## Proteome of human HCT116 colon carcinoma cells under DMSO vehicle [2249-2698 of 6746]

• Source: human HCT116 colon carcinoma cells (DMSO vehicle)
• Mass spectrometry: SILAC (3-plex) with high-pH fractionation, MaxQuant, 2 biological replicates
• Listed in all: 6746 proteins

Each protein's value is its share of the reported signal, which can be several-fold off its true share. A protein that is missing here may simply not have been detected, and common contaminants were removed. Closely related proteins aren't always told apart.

gene_name	share (ppm)	found_in
GPATCH4	47	2/2
SFXN3	47	2/2
XRCC4	47	2/2
TBL2	47	2/2
OSBPL9	47	2/2
NELFA	47	2/2
ALG13	46	1/2
OTUB1	46	1/2
UBQLN2	46	2/2
PAK1IP1	46	2/2
S100A14	46	2/2
TTI1	46	2/2
ABI1	46	2/2
PRKAA1	46	2/2
SNAP23	46	2/2
NEDD8-MDP1	46	1/2
DCP1A	46	2/2
NOP10	46	2/2
ABCC4	46	2/2
NDUFA6	46	2/2
MRPL22	46	2/2
CKMT1A	46	2/2
PGP	46	2/2
MARK2	46	2/2
NDUFAF4	46	2/2
METTL3	46	2/2
TUBA4A	46	2/2
ATAD1	46	2/2
ARFGAP1	46	2/2
HCCS	46	2/2
HYPK	45	2/2
ZC3H13	45	2/2
ANLN	45	2/2
NHP2	45	2/2
AGFG1	45	2/2
ST14	45	2/2
SPTLC2	45	2/2
AAR2	45	2/2
PFDN4	45	2/2
MRPL16	45	2/2
GTF2E2	45	2/2
HMGN1	45	2/2
DYNLL1	45	2/2
MAP2K4	45	2/2
EXOSC8	45	2/2
MRPL24	45	2/2
ZPR1	45	2/2
B2M	45	1/2
NDUFA12	45	2/2
PURA	45	2/2
RBM19	44	2/2
EPS8	44	2/2
PIK3R4	44	2/2
MRPL2	44	2/2
PIP4K2C	44	2/2
DHRS7	44	2/2
ACYP1	44	2/2
TTN	44	2/2
MGME1	44	2/2
CDC42BPB	44	2/2
CDK5RAP3	44	2/2
POLD1	44	2/2
SUGP2	44	2/2
CCDC58	44	1/2
PFDN6	44	2/2
ATP6V0D1	44	2/2
NDC1	44	2/2
TMX2	44	2/2
PPHLN1	44	2/2
AGO2	43	2/2
NUDCD3	43	2/2
LIG3	43	2/2
NFS1	43	2/2
FTO	43	2/2
PPP4C	43	2/2
EHD2	43	2/2
PPP1R13L	43	2/2
NAPRT	43	2/2
DCUN1D1	43	2/2
PSMG1	43	2/2
ATG3	43	2/2
PSMD10	43	2/2
NOL9	43	2/2
RELA	43	2/2
ERC1	43	2/2
PCK2	43	2/2
ANKHD1	43	2/2
WDR44	43	2/2
PHF5A	43	2/2
HEBP2	43	2/2
PTGFRN	43	2/2
CHMP4B	43	2/2
FERMT2	43	2/2
MRPS18B	43	2/2
GLRX5	43	2/2
NEDD8	43	2/2
CISD2	43	2/2
DENR	43	2/2
LLGL2	43	2/2
PHF6	43	2/2
AUP1	43	2/2
GMPPA	42	2/2
SH3BGRL	42	2/2
ANKFY1	42	2/2
RBBP6	42	2/2
CD2BP2	42	2/2
BPNT2	42	2/2
TRIM33	42	2/2
FBXL18	42	2/2
TFB2M	42	2/2
MPRIP	42	2/2
UBE4A	42	2/2
PDPR	42	2/2
ASMTL	42	2/2
SHC1	42	2/2
QRICH1	42	2/2
NUSAP1	42	2/2
MRPL43	42	2/2
ENSA	42	2/2
DCUN1D5	42	2/2
TRAPPC3	42	2/2
HSBP1	42	2/2
ROCK1	42	2/2
ARL8B	42	2/2
PLK1	41	2/2
PRC1	41	2/2
RMDN1	41	2/2
EMC7	41	2/2
USP36	41	2/2
MRPL17	41	2/2
LACTB2	41	2/2
MON2	41	2/2
CIAO2B	41	2/2
MRPS26	41	2/2
CIAO1	41	2/2
PTMS	41	2/2
NOP9	41	2/2
SNX9	41	2/2
CTU2	41	2/2
GADD45GIP1	41	2/2
CLPTM1L	41	2/2
KIF22	41	2/2
PAK4	41	2/2
NRBP1	41	2/2
CDC27	40	2/2
TMCO1	40	2/2
UBE3C	40	2/2
ADD1	40	2/2
DRG2	40	2/2
DDX51	40	2/2
FAHD1	40	2/2
BUD23	40	2/2
NUP58	40	2/2
CHCHD2	40	2/2
MOB1A	40	1/2
NOL8	40	2/2
ATP6AP1	40	2/2
POFUT1	40	2/2
SLC12A2	40	2/2
EIF2AK4	40	2/2
PKN1	40	2/2
DOHH	40	2/2
PM20D2	40	2/2
MSMO1	40	2/2
TERF2	40	2/2
DDI2	40	2/2
TRNT1	40	2/2
NUDT19	40	2/2
UBE2H	40	2/2
HTATIP2	39	2/2
AAMP	39	2/2
BRI3BP	39	2/2
UBFD1	39	2/2
QSOX2	39	2/2
IREB2	39	2/2
RBX1	39	2/2
MRPS30	39	2/2
SLC29A1	39	2/2
MAGI1	39	2/2
LRWD1	39	2/2
BAZ2A	39	2/2
UBA5	39	2/2
THUMPD3	39	2/2
B2M	39	1/2
RAI14	39	2/2
CCDC12	39	2/2
WNK1	39	2/2
RPTOR	39	2/2
DIS3L2	39	2/2
RRP36	39	2/2
GALK1	39	2/2
DNAJC11	39	2/2
MRPL40	39	2/2
SFSWAP	39	2/2
NELFCD	39	2/2
MRPS25	39	2/2
MCU	39	2/2
NDRG3	39	2/2
FN3KRP	38	2/2
PPIL3	38	2/2
OSTF1	38	2/2
ABCB6	38	2/2
ABT1	38	2/2
TM9SF3	38	2/2
CMSS1	38	2/2
KAT7	38	2/2
ARHGEF2	38	2/2
EXOSC9	38	2/2
TMSB10	38	2/2
STK10	38	2/2
INF2	38	2/2
NDUFA5	38	2/2
MRPL9	38	2/2
ASF1A	38	2/2
COPS7A	38	2/2
MTX2	38	2/2
FOXK2	38	2/2
ARHGEF16	38	2/2
KMT2A	38	2/2
BUD31	38	2/2
RBM27	38	2/2
NUDT1	38	2/2
RALB	38	2/2
PPIG	38	2/2
UTRN	38	2/2
ZCCHC8	38	2/2
ATP6V0A1	38	2/2
PBRM1	38	2/2
ERAL1	38	2/2
IMP3	38	2/2
CD63	38	2/2
UFM1	38	2/2
PPP1R2	38	2/2
MTERF3	38	2/2
COMMD3-BMI1	38	2/2
CHAF1B	38	2/2
SREK1	38	2/2
TRUB1	37	2/2
GMPR2	37	2/2
IWS1	37	2/2
ASF1B	37	2/2
TOMM20	37	2/2
DDX41	37	1/2
MYO9B	37	2/2
PGLS	37	2/2
NFYA	37	2/2
DAG1	37	2/2
SSU72	37	2/2
PTGES3L-AARSD1	37	1/2
COPS7B	37	2/2
PIP4K2A	37	2/2
RSL24D1	37	2/2
HARS2	37	2/2
PFDN1	37	2/2
NIN	37	1/2
DCTN4	37	2/2
ASH2L	37	2/2
DNAJB6	37	2/2
TOPBP1	36	2/2
SETD3	36	2/2
CKS1B	36	2/2
XPOT	36	2/2
TBC1D15	36	2/2
GTPBP1	36	2/2
DIDO1	36	2/2
STXBP1	36	2/2
PRKCD	36	2/2
CC2D1A	36	2/2
TRIR	36	2/2
COG5	36	2/2
KIF2A	36	2/2
SUGP1	36	2/2
PDCL3	36	2/2
NDUFS6	36	2/2
ITGAV	36	2/2
ELP2	36	2/2
AMPD2	36	2/2
POLA1	36	2/2
HIBADH	36	2/2
LUZP1	36	2/2
RALA	36	2/2
GON7	36	2/2
UBL4A	36	2/2
MRPL54	36	2/2
CKS2	36	2/2
WBP2	36	2/2
ELOA	35	2/2
CPT2	35	2/2
BCAT2	35	2/2
WDR55	35	2/2
SRBD1	35	2/2
GPAA1	35	2/2
HERC2	35	2/2
ARHGAP29	35	2/2
WDR6	35	2/2
RAB13	35	2/2
RAP2B	35	2/2
UAP1	35	2/2
SETX	35	2/2
KRAS	35	2/2
RSU1	35	2/2
YRDC	35	2/2
LSM14B	35	2/2
VPS28	35	2/2
HLA-C	35	2/2
GNL3L	35	2/2
PSPH	35	2/2
TUBGCP2	35	2/2
PCYT2	35	2/2
CBFB	35	2/2
NT5E	35	2/2
NOM1	35	2/2
FKBP2	35	2/2
COASY	35	2/2
PRRC2B	34	2/2
GTF2E1	34	2/2
HGH1	34	2/2
ATP6V1G1	34	2/2
UBE2C	34	2/2
POM121C	34	2/2
CHUK	34	2/2
MYO1D	34	2/2
TBCE	34	2/2
MET	34	2/2
PEX14	34	2/2
CCDC88A	34	1/2
SMG8	34	2/2
MRPL28	34	2/2
LIMD1	34	2/2
RTF1	34	2/2
DBR1	34	2/2
SURF6	34	2/2
DDRGK1	34	2/2
ORC4	34	2/2
SNTB2	34	2/2
SNX27	34	2/2
GOSR1	34	2/2
CASP7	34	2/2
LDLR	34	2/2
STK3	34	2/2
EXOSC4	34	2/2
OCLN	34	2/2
RBBP5	34	2/2
FOXK1	34	2/2
THOC5	34	2/2
POLE	34	2/2
ARPP19	34	2/2
EIF2D	34	2/2
RPP38	34	2/2
PPCS	34	2/2
BCL2L13	34	2/2
CCDC59	34	2/2
SNX12	34	2/2
MRPS16	34	2/2
PTPN6	34	2/2
SETD7	34	2/2
MRM3	33	2/2
MVK	33	2/2
SLX9	33	2/2
PALS2	33	2/2
TRAM1	33	2/2
YJU2	33	2/2
TBC1D4	33	2/2
DDX31	33	2/2
MRPL21	33	2/2
CENPV	33	2/2
USP19	33	2/2
SCAF8	33	2/2
INTS7	33	2/2
RALBP1	33	2/2
RDH13	33	2/2
CTBP2	33	1/2
CETN2	33	2/2
DERL1	33	2/2
LYPLA1	33	2/2
SBNO1	33	2/2
RTKN	33	2/2
WASHC5	33	2/2
CBL	33	2/2
AFDN	33	2/2
POLR3A	33	2/2
MRPL47	33	2/2
NUP88	33	2/2
GAMT	33	2/2
PPP4R1	33	2/2
CRLF3	33	2/2
NAA35	33	2/2
PI4K2A	33	2/2
RIOK1	33	2/2
SAAL1	33	2/2
MYO18A	33	2/2
PRPF38B	33	2/2
OTUD6B	33	2/2
KIF21A	33	2/2
AKAP8	33	2/2
ETHE1	33	2/2
C9orf78	32	2/2
STRN	32	2/2
MIX23	32	1/2
MORC3	32	2/2
HINT2	32	2/2
WAPL	32	2/2
PPT1	32	2/2
INTS11	32	2/2
H1-4	32	2/2
PDCD2L	32	2/2
USP48	32	2/2
PTPN2	32	2/2
YY1	32	2/2
A0A096LPI6	32	1/2
SCAMP1	32	2/2
RBM5	32	2/2
TPP1	32	2/2
SLC39A14	32	2/2
GNS	32	2/2
XPNPEP3	32	2/2
CHAF1A	32	2/2
GDAP1	32	2/2
DHX33	32	2/2
BUB1B	32	2/2
LSM1	32	2/2
EVPL	32	2/2
CSRP1	32	2/2
ACTR10	32	2/2
MYO5A	32	2/2
USP8	32	2/2
KLC3	32	2/2
TTC27	32	2/2
ERCC3	32	2/2
TOMM5	31	2/2
EXOC7	31	2/2
MED23	31	2/2
SH3GLB2	31	2/2
CASP8	31	2/2
SEL1L	31	2/2
GTPBP10	31	2/2
CDK4	31	2/2
CHD8	31	2/2
SPAG5	31	2/2
GATD3	31	1/2
GOLGA2	31	2/2
DST	31	2/2
THOC3	31	2/2
MAGED2	31	2/2
EIF2B5	31	2/2
GPC1	31	2/2
LMAN2L	31	2/2
NDUFB4	31	2/2
IPO8	31	2/2
TRIM26	31	2/2